== Homo sapiens TUSC1 – Tumor suppressor candidate gene 1 protein ==

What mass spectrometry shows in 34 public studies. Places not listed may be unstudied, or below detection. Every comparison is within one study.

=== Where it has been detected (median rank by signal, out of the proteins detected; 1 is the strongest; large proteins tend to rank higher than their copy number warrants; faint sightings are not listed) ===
* AsPC-1 cells	no. 3500 of 6700 (1 study)
* LP-1 cells	no. 4400 of 8100 (1 study)
* RKO cells	no. 4600 of 7300 (1 study)
* MD55A3 cells	no. 4700 of 7700 (1 study)
* OPM-2 cells	no. 4900 of 8100 (1 study)
* HEK293 cells	no. 5100 of 8700 (4 studies, 3900 to 5900)
* breast tumor	no. 4600 of 6700 (1 study)
* fibroblasts (Homo sapiens with Human betaherpesvirus 5)	no. 4800 of 6900 (1 study)
* IMR-90 cells	no. 5100 of 7500 (1 study)
* mammary xenograft tumor (Homo sapiens with Mus musculus)	no. 5500 of 8100 (1 study)
* SK-MEL-28 cells	no. 6300 of 11000 (1 study)
* SH-SY5Y cells	no. 5800 of 8400 (1 study)

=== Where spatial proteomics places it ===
* nucleus	NCI-H1568 cells, NCI-H1975 cells, NCI-H2009 cells, NCI-H727 cells
* nucleosol	HCC827 cells, NCI-H322 cells
* cytosol	HEK293 cells, SGBS adipocytes

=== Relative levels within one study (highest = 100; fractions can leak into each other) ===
* BT-549 cells 100, HCC1569 cells 71, HCC70 cells 65, SK-BR-3 cells 56, down to HCC1954 cells 32
* MDA-MB-157 cells 100, BT-20 cells 48, MCF7 cells 43, HCC1419 cells 42, down to HCC38 cells 16
* MDA-MB-453 cells 100, HCC2157 cells 46, BT-549 cells 46, SUM185PE cells 36, down to MDA-MB-231 cells 20
* 697 cells 100, COG-LL-394h cells 42, ALL-PO cells 13, PEER cells 13, down to MHH-CALL-4 cells 9
* AsPC-1 cells 100, HPAC cells 6, SW1990 cells 1

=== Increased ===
* human CHLA-10 Ewing sarcoma cells with doxycycline-inducible EWSR1-FLI1 shRNA; doxycycline-induced EWSR1-FLI1 knockdown vs untreated: 1.6x (n=3)
* cultured human cells (FamC set); Torin vs DMSO: 1.5x (n=4)
* proliferative early-passage human IMR90 lung fibroblasts; Inflachromene (5 days) vs untreated: 1.7x (n=3)
* human iPSC-derived cells carrying doxycycline-inducible NGN2, cultured feeder-free; day 7 of neuronal induction vs undifferentiated iPSCs: 1.8x (n=3)
* early-stage non-small cell lung cancer tumours; large cell carcinoma vs adenocarcinoma: 1.3x (n=22)
* human OMM2.5 uveal melanoma cells expressing Cas9 with a doxycycline-inducible CDS2 sgRNA; doxycycline-induced CDS2 knockout vs DMSO vehicle: 1.5x (n=3)

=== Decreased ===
* human HEK293T cells; MG132 vs DMSO in complete medium: 1.8x (n=4)
* human HEK293T cells; MLN4924 vs DMSO in complete medium: 1.6x (n=4)
* human induced pluripotent stem cells 201B7 vs human dermal fibroblasts HDF1388 in culture; iPSC 201B7 vs parental dermal fibroblasts: 3.6x (n=3)
* human LM3 hepatocellular carcinoma cells; MALAT1 knockdown vs negative control: quantified only in control (n=3)
* human LNCaP prostate cancer cells vs human RWPE-1 benign prostate epithelial cells; LNCaP prostate cancer cells vs benign RWPE-1 cells, both in MEM: quantified only in RWPE-1 MEM (n=3)
* human MDA-MB-231 breast cancer cells; palbociclib (7 days) vs DMSO, serum-free medium for the last 24 h: 1.4x (n=3)
* human PC3 prostate cancer cells vs human RWPE-1 benign prostate epithelial cells; PC3 prostate cancer cells vs benign RWPE-1 cells, both in MEM: 2.1x (n=3)
* human naive pluripotent stem cells differentiated in 2D culture toward trophectoderm; 2% DMSO vs N2B27 medium without DMSO: 1.8x

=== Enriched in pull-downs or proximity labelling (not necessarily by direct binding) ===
* anti-MFN2 immunoprecipitations from human MShef11 embryonic stem cells vs anti-IgG control immunoprecipitations from human MShef11 embryonic stem cells; MFN2 pull-down vs IgG control pull-down, in wild-type cells: quantified only in WT MFN2 IP (n=3)

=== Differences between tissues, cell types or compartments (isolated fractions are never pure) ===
* Homo sapiens; hiPS cells vs HEK293 cells, both carrying inducible KRAB-dCas9: 11x lower (n=3)

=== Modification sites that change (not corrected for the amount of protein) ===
* S150 phosphorylation (Q2TAM9): human 59M ovarian cancer cells; CT45 siRNA vs control siRNA, untreated: 2x lower (n=4)
* S150 phosphorylation (Q2TAM9): human 59M ovarian cancer cells; CT45 siRNA vs control siRNA, carboplatin: 1.6x lower (n=4)
* S150 phosphorylation (Q2TAM9): human PANC-1 pancreatic carcinoma cells; vvDD-IL2 vaccinia virus infection vs mock: 1.4x lower (n=4)